USP45 – Ubiquitin carboxyl-terminal hydrolase 45 in Homo sapiens

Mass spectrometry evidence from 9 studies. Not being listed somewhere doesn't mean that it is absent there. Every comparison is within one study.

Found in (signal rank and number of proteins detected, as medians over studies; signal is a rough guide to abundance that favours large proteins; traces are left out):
- hCMEC/D3 cells: no. 2000 of 3200 (1 study)

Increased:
- auxin-induced UPF1 depletion (24 h) vs DMSO — human HCT116 cells with auxin-inducible degron-tagged UPF1 — 1.7-fold (n=4)
- doxycycline-induced AFG3L2 E408Q vs uninduced (DMSO) — human HEK cells with inducible His-tagged AFG3L2 — 1.7-fold (n=5)
- H2O2 (20 min) vs untreated — chromatin fraction of human U2OS cells — 6-fold (n=4)
- H2O2 (60 min) vs untreated — chromatin fraction of human U2OS cells — 10-fold (n=4)

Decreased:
- day 4 vs day 0 of neuronal differentiation — H9 human embryonic stem cells differentiating into induced neurons by NGN2 induction — 1.8-fold (n=2)
- day 6 vs day 0 of neuronal differentiation — H9 human embryonic stem cells differentiating into induced neurons by NGN2 induction — 2.3-fold (n=2)
- day 8 vs day 0 of neuronal differentiation — H9 human embryonic stem cells differentiating into induced neurons by NGN2 induction — 2.4-fold (n=2)
- day 10 vs day 0 of neuronal differentiation — H9 human embryonic stem cells differentiating into induced neurons by NGN2 induction — 2.4-fold (n=2)
- day 12 vs day 0 of neuronal differentiation — H9 human embryonic stem cells differentiating into induced neurons by NGN2 induction — 2.6-fold (n=2)
- long-term estrogen-deprived (LTED) cells in their own estrogen-free medium vs parental cells in normal medium — human MCF7 breast cancer cells — 1.8-fold (n=3)
- CTCF degradation by IAA (48 h) vs untreated — human SEM B-cell acute lymphoblastic leukemia cells carrying an auxin-inducible degron on CTCF — 1.3-fold (n=3)

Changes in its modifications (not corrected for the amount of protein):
- S450 phosphorylation (Q70EL2): 10% serum (10 min) vs untreated — human cardiac myocytes (HCM) in culture — 1.8-fold higher (n=4)
- S450 phosphorylation (Q70EL2): 10% serum (10 min) vs untreated — human DLD-1 cells — 4-fold higher (n=4)
- S450 phosphorylation (Q70EL2): vvDD-IL2 vaccinia virus infection vs mock — human PANC-1 pancreatic carcinoma cells — 1.4-fold lower (n=4)